Pnliprp2 (Pancreatic lipase-related protein 2) in Mus musculus

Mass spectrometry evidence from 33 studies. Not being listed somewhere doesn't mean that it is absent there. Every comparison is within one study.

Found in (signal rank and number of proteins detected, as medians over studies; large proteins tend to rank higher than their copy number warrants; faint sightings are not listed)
- cecal contents (microbial community with Mus musculus); rank 68 of 1800 (1 study)
- feces (Mus musculus with microbial community); rank 22 of 170 (1 study)
- feces (microbial community with Mus musculus); rank 42 of 500 (4 studies, 27 to 73)
- feces; rank 76 of 990 (1 study)
- pancreas; rank 140 of 1800 (6 studies, 48 to 360)
- Paneth cells (Mus musculus with Salmonella enterica); rank 510 of 4600 (1 study)
- intestinal organoids; rank 440 of 2700 (1 study)
- Paneth cells; rank 730 of 4600 (1 study)
- ileum; rank 2000 of 6100 (1 study)
- small intestine; rank 2300 of 6900 (1 study)
- small intestine epithelium; rank 2000 of 4900 (1 study)
- intestine; rank 2800 of 7600 (3 studies, 440 to 5300)
- jejunum; rank 3200 of 7600 (2 studies, 710 to 5700)
- stomach; rank 3300 of 8000 (2 studies, 1600 to 5100)
- cecum; rank 2500 of 4200 (1 study)
- pancreatic islets; rank 3200 of 7000 (4 studies, 1200 to 5600)
- gastric epithelial cells; rank 2600 of 4400 (1 study)
- liver; rank 7300 of 11000 (1 study)

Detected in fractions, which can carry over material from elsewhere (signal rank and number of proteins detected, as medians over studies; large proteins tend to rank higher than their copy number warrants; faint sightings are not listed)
- pancreas, soluble fraction; rank 130 of 4000 (1 study)
- pancreas, peptide fraction (molecular weight cut-off filtrate); rank 82 of 470 (1 study)
- feces, extracellular proteins (Mus musculus with microbial community); rank 74 of 370 (1 study)

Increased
- mini-gut organoids grown from mouse Lgr5+ intestinal stem cells in Matrigel | differentiated enterocyte-like state (Wnt inhibition with IWP-2) vs crypt-like state (Wnt stimulation with CHIR99021) | 15x (n=3)
- mini-gut organoids grown in Matrigel from mouse Lgr5+ intestinal stem cells | differentiated (Wnt inhibition, IWP-2) vs crypt-like (Wnt stimulation, CHIR99021) | 15x (n=3)

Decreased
- cecum of adult female C57BL/6J mice | germ-free vs conventional microbiota | 4.3x (n=7)
- faeces of mice | high-fat diet vs control diet | 2.3x (n=9)